== Phosphoenolpyruvate carboxylase 2 (PPC2) in Arabidopsis thaliana ==

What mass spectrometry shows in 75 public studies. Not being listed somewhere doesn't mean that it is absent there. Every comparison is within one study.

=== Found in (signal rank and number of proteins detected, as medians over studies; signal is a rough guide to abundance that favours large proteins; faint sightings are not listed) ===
leaf epidermis (Arabidopsis thaliana with Fusarium graminearum)	no. 39 of 3600 (1 study)
leaf epidermis	no. 77 of 3700 (1 study)
seedling (Arabidopsis thaliana with Actinacidiphila cocklensis)	no. 120 of 2400 (1 study)
rosette	no. 130 of 2500 (5 studies, 93 to 360)
seedling (Arabidopsis thaliana with Actinacidiphila bryophytorum)	no. 130 of 2400 (1 study)
whole plant	no. 220 of 4600 (5 studies, 83 to 1400)
leaf	no. 150 of 2100 (17 studies, middle half 120 to 320)
shoot	no. 290 of 4400 (5 studies, 67 to 580)
seedling	no. 370 of 3900 (18 studies, middle half 210 to 610)
cultured cells	no. 490 of 4700 (2 studies, 360 to 630)
dry seed	no. 430 of 2800 (1 study)
seed	no. 720 of 7800 (1 study)
embryo	no. 400 of 1900 (1 study)
mature pollen	no. 1000 of 3700 (1 study)
root	no. 1400 of 5700 (6 studies, 460 to 3600)
cell suspension culture	no. 3000 of 4800 (1 study)

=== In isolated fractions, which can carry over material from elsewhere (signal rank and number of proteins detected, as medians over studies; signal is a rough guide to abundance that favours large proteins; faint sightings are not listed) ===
leaf, ammonium sulfate fraction	no. 28 of 1300 (1 study)
leaf, apoplastic fluid	no. 36 of 1300 (1 study)
leaf, Golgi apparatus	no. 31 of 730 (1 study)
leaf apoplast, apoplastic fluid (Arabidopsis thaliana with Albugo laibachii)	no. 63 of 2000 (1 study)
leaf, membranes	no. 70 of 2000 (2 studies, 25 to 120)
leaf, soluble fraction	no. 84 of 2000 (2 studies, 53 to 110)
cotyledon, soluble fraction	no. 99 of 1800 (1 study)
leaf apoplast, apoplastic fluid (Arabidopsis thaliana with Albugo candida)	no. 130 of 2000 (1 study)
leaf apoplast, apoplastic fluid	no. 120 of 1400 (2 studies, 81 to 150)
inflorescence, nuclei-enriched extract	no. 310 of 3200 (1 study)
seed, monosomes	no. 640 of 6300 (1 study)
hypocotyl, cytosol	no. 450 of 2900 (1 study)
leaf, cell wall	no. 580 of 2300 (1 study)
seed, polysomes	no. 1300 of 5300 (1 study)
cell suspension culture, soluble fraction	no. 1500 of 6000 (1 study)

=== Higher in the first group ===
Cvi-0 vs Col-0, imbibed seeds, monosomal fraction [seeds of Arabidopsis thaliana accession Cvi-0 vs seeds of Arabidopsis thaliana accession Col-0]: 3.6x (n=3)
Cvi-0 vs Col-0, imbibed seeds, polysomal fraction [seeds of Arabidopsis thaliana accession Cvi-0 vs seeds of Arabidopsis thaliana accession Col-0]: 3.3x (n=3)
72 h white light vs 0 h (etiolated) [whole seedlings of Arabidopsis thaliana Col-0 grown 3 days in the dark]: 2.5x (n=3)
96 h white light vs 0 h (etiolated) [whole seedlings of Arabidopsis thaliana Col-0 grown 3 days in the dark]: 2.8x (n=3)
light-grown vs dark-grown [Arabidopsis thaliana cell suspension cultures]: 3.3x (n=4)

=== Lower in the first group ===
jasmonic acid vs control medium [chromatin-enriched fraction of 5-day-old etiolated Arabidopsis thaliana al6 mutant seedling shoots]: 3.2x (n=3)
48 h phosphate resupply vs continued phosphate starvation [roots of Arabidopsis thaliana seedlings]: 1.9x (n=4)
lincomycin vs untreated, in Col-0 [6-day-old Arabidopsis thaliana Col-0 seedlings]: 2.1x (n=3)
lincomycin vs untreated, in gun1-102 mutant [6-day-old Arabidopsis thaliana gun1-102 mutant seedlings]: 1.6x (n=3)
var1-1 mutant vs wild type, under cold stress at 12 °C [whole Arabidopsis thaliana plants]: 2.8x (n=3)

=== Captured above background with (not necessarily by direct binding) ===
BIN2-YFP-TurboID vs YFP-YFP-TurboID proximity labeling [transgenic Arabidopsis thaliana seedlings expressing TurboID fusions, grown 16 days on 14N or 15N medium]: 2.7x (n=2)
GBPL3-TurboID-3HA pull-down vs wild-type control pull-down [streptavidin pull-downs from biotin-treated 7-day-old Arabidopsis thaliana seedlings]: 3.3x (n=2)
PNET1-TurboID pull-down vs wild type [streptavidin pull-downs of biotinylated proteins from 4-day-old Arabidopsis thaliana seedlings]: 8.6x (n=2)
AtMC3-GFP pull-down vs wild-type (no GFP) pull-down, both well-watered [anti-GFP pull-downs from 3-week-old Arabidopsis thaliana plants]: 4x (n=4)

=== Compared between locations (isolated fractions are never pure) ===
purified trichomes vs trichome-depleted leaf [Arabidopsis thaliana]: 7.4x lower (n=4)

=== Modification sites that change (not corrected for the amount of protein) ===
K560 ubiquitination (K-ε-GG) (Q5GM68): dexamethasone (10 µM, 6 h, VND7 induction) vs mock, in VND7-VP16-GR line [10-day-old Arabidopsis thaliana seedlings]: quantified only in VND7 mock (n=4)
K627 ubiquitination (K-ε-GG) (Q5GM68): dexamethasone (10 µM, 6 h, VND7 induction) vs mock, in VND7-VP16-GR line [10-day-old Arabidopsis thaliana seedlings]: 2.7x lower (n=4)
K727 ubiquitination (K-ε-GG) (Q5GM68): dexamethasone (10 µM, 6 h, VND7 induction) vs mock, in VND7-VP16-GR line [10-day-old Arabidopsis thaliana seedlings]: 1.5x lower (n=4)
K757 ubiquitination (K-ε-GG) (Q5GM68): dexamethasone (10 µM, 6 h, VND7 induction) vs mock, in VND7-VP16-GR line [10-day-old Arabidopsis thaliana seedlings]: 3.4x lower (n=4)
K933 ubiquitination (K-ε-GG) (Q5GM68): dexamethasone (10 µM, 6 h, VND7 induction) vs mock, in VND7-VP16-GR line [10-day-old Arabidopsis thaliana seedlings]: 2.7x lower (n=4)
K937 ubiquitination (K-ε-GG) (Q5GM68): dexamethasone (10 µM, 6 h, VND7 induction) vs mock, in VND7-VP16-GR line [10-day-old Arabidopsis thaliana seedlings]: 1.8x lower (n=4)